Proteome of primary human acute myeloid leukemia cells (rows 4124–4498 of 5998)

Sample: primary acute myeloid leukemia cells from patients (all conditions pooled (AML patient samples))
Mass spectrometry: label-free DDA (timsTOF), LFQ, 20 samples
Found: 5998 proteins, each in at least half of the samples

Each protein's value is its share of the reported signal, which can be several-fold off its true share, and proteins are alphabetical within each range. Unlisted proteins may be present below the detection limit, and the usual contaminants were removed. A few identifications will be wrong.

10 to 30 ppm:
Alpha- and gamma-adaptin-binding protein p34 (AAGAB); Mth938 domain-containing protein (AAMDC); ATP-binding cassette sub-family F member 3 (ABCF3); Actin-related protein 5 (ACTR5); Actin-related protein 6 (ACTR6); Disintegrin and metalloproteinase domain-containing protein 17 (ADAM17); Adhesion G protein-coupled receptor G3 (ADGRG3); 2-aminoethanethiol dioxygenase (ADO); Protein argonaute-2 (AGO2); Alpha-2-HS-glycoprotein (AHSG); A-kinase anchor protein 1, mitochondrial (AKAP1); RNA demethylase ALKBH5 (ALKBH5); Anaphase-promoting complex subunit 5 (ANAPC5); Ankyrin repeat and LEM domain-containing protein 2 (ANKLE2); Ankyrin repeat domain-containing protein 27 (ANKRD27); Anoctamin-6 (ANO6); AP-1 complex subunit gamma-like 2 (AP1G2); DNA dC->dU-editing enzyme APOBEC-3B (APOBEC3B); Aprataxin (APTX); Rho GTPase-activating protein 18 (ARHGAP18); Rho GTPase-activating protein 27 (ARHGAP27); AT-rich interactive domain-containing protein 3A (ARID3A); AT-rich interactive domain-containing protein 4A (ARID4A); Actin-related protein 2/3 complex subunit 1A (ARPC1A).
Argininosuccinate lyase (ASL); Arginyl-tRNA--protein transferase 1 (ATE1); Cyclic AMP-dependent transcription factor ATF-7 (ATF7); Autophagy-related protein 2 homolog B (ATG2B); Cysteine protease ATG4B (ATG4B); Phospholipid-transporting ATPase IH (ATP11A); Sodium/potassium-transporting ATPase subunit beta-1 (ATP1B1); ATP synthase mitochondrial F1 complex assembly factor 1 (ATPAF1); Ataxin-2 (ATXN2); Ataxin-3 (ATXN3); Beta-1,4-galactosyltransferase 1 (B4GALT1); BAG family molecular chaperone regulator 2 (BAG2); Bromodomain adjacent to zinc finger domain protein 2A (BAZ2A); Basal cell adhesion molecule (BCAM); BCL11 transcription factor A (BCL11A); Breakpoint cluster region protein (BCR); RecQ-like DNA helicase BLM (BLM); Bromodomain-containing protein 1 (BRD1); Breast cancer metastasis-suppressor 1 (BRMS1); Peregrin (BRPF1); Biotinidase (BTD); UPF0696 protein C11orf68 (C11orf68); Uncharacterized protein C11orf98 (C11orf98); UPF0449 protein C19orf25 (C19orf25).
C4b-binding protein alpha chain (C4BPA); C5a anaphylatoxin chemotactic receptor 1 (C5AR1); Histone-arginine methyltransferase CARM1 (CARM1); Caspase-7 (CASP7); Coiled-coil and C2 domain-containing protein 1A (CC2D1A); Coiled-coil domain-containing protein 43 (CCDC43); Mitochondrial potassium channel (CCDC51); Cyclin-dependent kinase 2 (CDK2); CDK5 regulatory subunit-associated protein 2 (CDK5RAP2); CUGBP Elav-like family member 1 (CELF1); Coiled-coil-helix-coiled-coil-helix domain-containing protein 2 (CHCHD2/CHCHD2P9); Chromodomain-helicase-DNA-binding protein 1 (CHD1); Charged multivesicular body protein 3 (CHMP3); Charged multivesicular body protein 7 (CHMP7); Chondroitin sulfate glucuronyltransferase (CHPF2); CLIP-associating protein 2 (CLASP2); Protein CMSS1 (CMSS1); Cap-specific mRNA (nucleoside-2'-O-)-methyltransferase 1 (CMTR1); CCR4-NOT transcription complex subunit 11 (CNOT11); CCR4-NOT transcription complex subunit 2 (CNOT2); CCR4-NOT transcription complex subunit 7 (CNOT7); Conserved oligomeric Golgi complex subunit 3 (COG3); Atypical kinase COQ8B, mitochondrial (COQ8B); Cysteine-rich protein 2 (CRIP2).
Adapter molecule crk (CRK); CTP synthase 2 (CTPS2); Protein CUSTOS (CUSTOS); Cytochrome b5 reductase 4 (CYB5R4); DDB1- and CUL4-associated factor 8 (DCAF8); Probable ATP-dependent RNA helicase DDX10 (DDX10); ATP-dependent RNA helicase DDX55 (DDX55); DENN domain-containing protein 3 (DENND3); Disco-interacting protein 2 homolog B (DIP2B); Dynein axonemal assembly factor 5 (DNAAF5); Deoxyribonuclease-1-like 1 (DNASE1L1); Deoxyhypusine hydroxylase (DOHH); Protein DOP1B (DOP1B); Dystonin (DST); D-aminoacyl-tRNA deacylase 1 (DTD1); tRNA-dihydrouridine(47) synthase [NAD(P)(+)]-like (DUS3L); Enhancer of mRNA-decapping protein 3 (EDC3); ER degradation-enhancing alpha-mannosidase-like protein 3 (EDEM3); Protein EFR3 homolog A (EFR3A); Etoposide-induced protein 2.4 homolog (EI24); Eukaryotic translation initiation factor 4 gamma 3 (EIF4G3); Very long chain fatty acid elongase 1 (ELOVL1); EMILIN-2 (EMILIN2); Gamma-enolase (ENO2).
Histone acetyltransferase p300 (EP300); E1A-binding protein p400 (EP400); DNA excision repair protein ERCC-5 (ERCC5); Ergosterol biosynthetic protein 28 homolog (ERG28); ERI1 exoribonuclease 3 (ERI3); ESF1 homolog (ESF1); Splicing factor ESS-2 homolog (ESS2); Acyl-CoA 6-desaturase (FADS2); Protein FAM50A (FAM50A); Phenylalanine--tRNA ligase, mitochondrial (FARS2); FAST kinase domain-containing protein 5, mitochondrial (FASTKD5); F-box only protein 22 (FBXO22); F-box only protein 28 (FBXO28); Low affinity immunoglobulin gamma Fc region receptor II-a (FCGR2A); Adrenodoxin, mitochondrial (FDX1); Fibroleukin (FGL2); FHF complex subunit HOOK interacting protein 2A (FHIP2A); Fragile X messenger ribonucleoprotein 1 (FMR1); Protein farnesyltransferase subunit beta (FNTB); Forkhead box protein P1 (FOXP1); Protein GAPT (GAPT); Glutamyl-tRNA(Gln) amidotransferase subunit B, mitochondrial (GATB); Ganglioside-induced differentiation-associated protein 2 (GDAP2); FAD-linked sulfhydryl oxidase ALR (GFER).
Glutathione hydrolase 5 proenzyme (GGT5); Glutamine synthetase (GLUL); Glucocorticoid modulatory element-binding protein 1 (GMEB1); Granulysin (GNLY); Platelet glycoprotein Ib beta chain (GP1BB); Platelet glycoprotein IX (GP9); Cell surface A33 antigen (GPA33); Golgi pH regulator A (GPR89A/GPR89B); HAUS augmin-like complex subunit 3 (HAUS3); HAUS augmin-like complex subunit 4 (HAUS4); E3 ubiquitin-protein ligase HECTD1 (HECTD1); E3 ubiquitin-protein ligase HECTD3 (HECTD3); Probable E3 ubiquitin-protein ligase HERC4 (HERC4); HIRA-interacting protein 3 (HIRIP3); Homeobox protein Hox-A10 (HOXA10); Hemopexin (HPX); Histidine-rich glycoprotein (HRG); HCLS1-binding protein 3 (HS1BP3); Heat shock 70 kDa protein 13 (HSPA13); Iduronate 2-sulfatase (IDS); Intraflagellar transport protein 25 homolog (IFT25); Integrator complex subunit 12 (INTS12); Importin-11 (IPO11); Interleukin-1 receptor-associated kinase 3 (IRAK3).
Inositol 1,4,5-trisphosphate receptor-interacting protein (ITPRIP); Probable JmjC domain-containing histone demethylation protein 2C (JMJD1C); Transcription factor JunD (JUND); Lysine-specific demethylase 6A (KDM6A/UTY); Kinesin-like protein KIF11 (KIF11); Kinesin light chain 4 (KLC4); Kelch-like protein 6 (KLHL6); Ragulator complex protein LAMTOR4 (LAMTOR4); Phospholysine phosphohistidine inorganic pyrophosphate phosphatase (LHPP); Leucine-rich repeat and calponin homology domain-containing protein 1 (LRCH1); DISP complex protein LRCH3 (LRCH3); Leucine-rich repeat-containing protein 40 (LRRC40); Leucine-rich repeat-containing protein 57 (LRRC57); Protein lyl-1 (LYL1); Leucine zipper transcription factor-like protein 1 (LZTFL1); E3 ubiquitin-protein transferase MAEA (MAEA); Endoplasmic reticulum mannosyl-oligosaccharide 1,2-alpha-mannosidase (MAN1B1); Dual specificity mitogen-activated protein kinase kinase 4 (MAP2K4); Mitogen-activated protein kinase kinase kinase kinase 2 (MAP4K2); Methyl-CpG-binding domain protein 3 (MBD3); Mapk-regulated corepressor-interacting protein 1 (MCRIP1); Mediator of RNA polymerase II transcription subunit 10 (MED10); Mediator of RNA polymerase II transcription subunit 14 (MED14); Mediator of RNA polymerase II transcription subunit 15 (MED15).
Mediator of RNA polymerase II transcription subunit 20 (MED20); Mediator of RNA polymerase II transcription subunit 23 (MED23); Mediator of RNA polymerase II transcription subunit 29 (MED29); Mediator of RNA polymerase II transcription subunit 4 (MED4); Mediator of RNA polymerase II transcription subunit 8 (MED8); Maltase-glucoamylase (MGAM); MICAL-like protein 2 (MICALL2); DNA mismatch repair protein Mlh1 (MLH1); Matrix metalloproteinase-9 (MMP9); CDK-activating kinase assembly factor MAT1 (MNAT1); MOB kinase activator 3A (MOB3A); Mannose-P-dolichol utilization defect 1 protein (MPDU1); Macrophage-expressed gene 1 protein (MPEG1); Myosin phosphatase Rho-interacting protein (MPRIP); Small ribosomal subunit protein bS21m (MRPS21); Translation initiation factor IF-3, mitochondrial (MTIF3); Phosphatidylinositol-3,5-bisphosphate 3-phosphatase MTMR3 (MTMR3); Matrix-remodeling-associated protein 7 (MXRA7); Myeloid-associated differentiation marker (MYADM); Myeloid differentiation primary response protein MyD88 (MYD88); Unconventional myosin-Ie (MYO1E); NAD kinase (NADK); Baculoviral IAP repeat-containing protein 1 (NAIP); Probable N-acetyltransferase 14 (NAT14).
ATP-dependent (S)-NAD(P)H-hydrate dehydratase (NAXD); Nuclear cap-binding protein subunit 3 (NCBP3); E3 ubiquitin-protein ligase NEDD4 (NEDD4); NHL repeat-containing protein 2 (NHLRC2); NK-tumor recognition protein (NKTR); Notchless protein homolog 1 (NLE1); Nucleoside diphosphate kinase 6 (NME6); Ribosyldihydronicotinamide dehydrogenase [quinone] (NQO2); Histone-lysine N-methyltransferase NSD3 (NSD3); E3 SUMO-protein ligase NSE2 (NSMCE2); NEDD8 ultimate buster 1 (NUB1); Cytosolic Fe-S cluster assembly factor NUBP2 (NUBP2); Iron-sulfur cluster transfer protein NUBPL (NUBPL); Bis(5'-nucleosyl)-tetraphosphatase [asymmetrical] (NUDT2); Protein odr-4 homolog (ODR4); Protein O-GlcNAcase (OGA); Metalloendopeptidase OMA1, mitochondrial (OMA1); Origin recognition complex subunit 4 (ORC4); OTU domain-containing protein 4 (OTUD4); Ubiquitin thioesterase otulin (OTULIN); Esterase OVCA2 (OVCA2); Protein-arginine deiminase type-2 (PADI2); Protein mono-ADP-ribosyltransferase PARP9 (PARP9); Beta-parvin (PARVB).
Pre-B-cell leukemia transcription factor 2 (PBX2); Myomegalin (PDE4DIP); Peptide deformylase, mitochondrial (PDF); [Pyruvate dehydrogenase (acetyl-transferring)] kinase isozyme 2, mitochondrial (PDK2); PDZ and LIM domain protein 2 (PDLIM2); PDZ and LIM domain protein 5 (PDLIM5); Phosphorylated adapter RNA export protein (PHAX); Lysine-specific demethylase PHF2 (PHF2); PHD finger protein 21A (PHF21A); Histone lysine demethylase PHF8 (PHF8); Phosphatidylinositol 4-kinase type 2-alpha (PI4K2A); E3 SUMO-protein ligase PIAS1 (PIAS1); Piezo-type mechanosensitive ion channel component 1 (PIEZO1); GPI-anchor transamidase component PIGU (PIGU); PIN2/TERF1-interacting telomerase inhibitor 1 (PINX1); Urokinase plasminogen activator surface receptor (PLAUR); Mismatch repair endonuclease PMS2 (PMS2); Arginine/serine-rich protein PNISR (PNISR); RNA-binding protein PNO1 (PNO1); DNA polymerase alpha catalytic subunit (POLA1); DNA polymerase delta subunit 3 (POLD3); Protein phosphatase 1B (PPM1B); Serine/threonine-protein phosphatase 2A 56 kDa regulatory subunit alpha isoform (PPP2R5A); Serine/threonine-protein phosphatase 2A 56 kDa regulatory subunit epsilon isoform (PPP2R5E).
Serine/threonine-protein phosphatase 6 regulatory subunit 2 (PPP6R2); Protein regulator of cytokinesis 1 (PRC1); Protein kinase C alpha type (PRKCA); Mitochondrial ribonuclease P catalytic subunit (PRORP); PH and SEC7 domain-containing protein 4 (PSD4); PSME3-interacting protein (PSME3IP1); Phosphatidylinositol 3,4,5-trisphosphate 3-phosphatase and dual-specificity protein phosphatase PTEN (PTEN); Tyrosine-protein phosphatase non-receptor type 2 (PTPN2); Receptor-type tyrosine-protein phosphatase alpha (PTPRA); Protein tyrosine phosphatase receptor type C-associated protein (PTPRCAP); Paxillin (PXN); Queuosine 5'-phosphate N-glycosylase/hydrolase (QNG1); Ras-related protein Rab-22A (RAB22A); Ras-related protein Rab-6B (RAB6B); Rab GTPase-activating protein 1 (RABGAP1); Rab5 GDP/GTP exchange factor (RABGEF1); Retinoic acid-induced protein 1 (RAI1); Ral GTPase-activating protein subunit alpha-2 (RALGAPA2); Ran-binding protein 10 (RANBP10); Rap1 GTPase-activating protein 2 (RAP1GAP2); RNA binding motif protein, X-linked-like-1 (RBMXL1); Reticulophagy regulator 2 (RETREG2); All-trans-retinol 13,14-reductase (RETSAT); Regulator of G-protein signaling 10 (RGS10).
Blood group Rh(CE) polypeptide (RHCE/RHD); RILP-like protein 2 (RILPL2); Ras and Rab interactor 3 (RIN3); RAD50-interacting protein 1 (RINT1); Receptor-interacting serine/threonine-protein kinase 2 (RIPK2); E3 ubiquitin-protein transferase RMND5A (RMND5A); 2-5A-dependent ribonuclease (RNASEL); E3 ubiquitin ligase RNF121 (RNF121); E3 ubiquitin-protein ligase RNF220 (RNF220); Arginine/serine-rich coiled-coil protein 2 (RSRC2); Replication termination factor 2 (RTF2); NAD(P)H oxidoreductase RTN4IP1, mitochondrial (RTN4IP1); Sterile alpha motif domain-containing protein 9 (SAMD9); SAM domain-containing protein SAMSN-1 (SAMSN1); Histone deacetylase complex subunit SAP30 (SAP30); Histone deacetylase complex subunit SAP30L (SAP30L); Ribosome maturation protein SBDS (SBDS); Protein transport protein Sec24A (SEC24A); Protein adenylyltransferase SelO, mitochondrial (SELENOO); Selenoprotein S (SELENOS); P-selectin (SELP); Sentrin-specific protease 7 (SENP7); Selenide, water dikinase 2 (SEPHS2); Plasminogen activator inhibitor 2 (SERPINB2).
Antithrombin-III (SERPINC1); Histone-lysine N-methyltransferase SETD1A (SETD1A); Histone-lysine N-methyltransferase SETDB1 (SETDB1); Splicing factor, suppressor of white-apricot homolog (SFSWAP); Sideroflexin-2 (SFXN2); Sideroflexin-5 (SFXN5); SH3KBP1-binding protein 1 (SHKBP1); Sialic acid-binding Ig-like lectin 9 (SIGLEC9); Solute carrier family 12 member 6 (SLC12A6); Mitochondrial ornithine transporter 1 (SLC25A15); Equilibrative nucleoside transporter 1 (SLC29A1); Proton-coupled zinc antiporter SLC30A5 (SLC30A5); Zinc transporter 6 (SLC30A6); Solute carrier family 41 member 3 (SLC41A3); Choline transporter-like protein 2 (SLC44A2); Anion exchange protein 2 (SLC4A2); Solute carrier family 66 member 2 (SLC66A2); Solute carrier family 67 member A1 (SLC67A1); Schlafen family member 5 (SLFN5); Pre-mRNA-splicing factor SLU7 (SLU7); Acid sphingomyelinase-like phosphodiesterase 3b (SMPDL3B); SRSF protein kinase 2 (SRPK2); Protein phosphatase Slingshot homolog 3 (SSH3); Signal transducing adapter molecule 2 (STAM2).
Double-stranded RNA-binding protein Staufen homolog 2 (STAU2); Syntaxin-16 (STX16); Sulfotransferase 1A1 (SULT1A1/SULT1A2); Sulfite oxidase, mitochondrial (SUOX); Synapse-associated protein 1 (SYAP1); Pre-mRNA-splicing factor SYF2 (SYF2); Synergin gamma (SYNRG); TAF6-like RNA polymerase II p300/CBP-associated factor-associated factor 65 kDa subunit 6L (TAF6L); Transcription initiation factor TFIID subunit 7 (TAF7); TRAF family member-associated NF-kappa-B activator (TANK); TBC1 domain family member 23 (TBC1D23); TATA-box-binding protein (TBP/TBPL2); Ribosome quality control complex subunit TCF25 (TCF25); Transcription factor Dp-1 (TFDP1); Probable tRNA(His) guanylyltransferase (THG1L); Mitochondrial import inner membrane translocase subunit Tim10 B (TIMM10B); Metalloproteinase inhibitor 1 (TIMP1); Transmembrane protein 41B (TMEM41B); Transmembrane protein 65 (TMEM65); TATA element modulatory factor (TMF1); Tumor necrosis factor alpha-induced protein 2 (TNFAIP2); Tensin-3 (TNS3); Torsin-3A (TOR3A); Tumor protein D52 (TPD52).
TRAF-type zinc finger domain-containing protein 1 (TRAFD1); Trafficking protein particle complex subunit 1 (TRAPPC1); Trafficking protein particle complex subunit 10 (TRAPPC10); Trafficking protein particle complex subunit 12 (TRAPPC12); Trafficking protein particle complex subunit 13 (TRAPPC13); Trafficking protein particle complex subunit 2-like protein (TRAPPC2L); Zinc finger protein RFP (TRIM27); E3 ubiquitin-protein ligase TRIM65 (TRIM65); tRNA (uracil-5-)-methyltransferase homolog A (TRMT2A); Gamma-tubulin complex component 4 (TUBGCP4); Non-receptor tyrosine-protein kinase TYK2 (TYK2); Ubiquitin-conjugating enzyme E2 Z (UBE2Z); Ubiquitin domain-containing protein UBFD1 (UBFD1); Ubiquitin-like protein 4A (UBL4A); UBX domain-containing protein 6 (UBXN6); Protein unc-93 homolog B1 (UNC93B1); Regulator of nonsense transcripts 3B (UPF3B); Ubiquitin carboxyl-terminal hydrolase 19 (USP19); Vacuolar ATPase assembly protein VMA12 (VMA12); Vacuolar ATPase assembly protein VMA22 (VMA22); Vacuolar protein sorting-associated protein 53 homolog (VPS53); WD repeat-containing protein 62 (WDR62); WD repeat-containing protein 76 (WDR76); E3 ubiquitin-protein ligase XIAP (XIAP).
DNA repair protein XRCC4 (XRCC4); Protein YIF1B (YIF1B); Zinc finger CCCH domain-containing protein 13 (ZC3H13); Zinc finger protein-like 1 (ZFPL1); Zinc finger MYND domain-containing protein 11 (ZMYND11); Zinc finger protein 106 (ZNF106); Zinc finger protein 131 (ZNF131); Zinc finger protein 143 (ZNF143); Zinc finger protein 346 (ZNF346); Zinc finger protein 516 (ZNF516); Zinc finger protein 592 (ZNF592); Zinc finger protein 629 (ZNF629); Zinc finger protein 687 (ZNF687); Zinc finger protein 787 (ZNF787); Box C/D snoRNA protein 1 (ZNHIT6).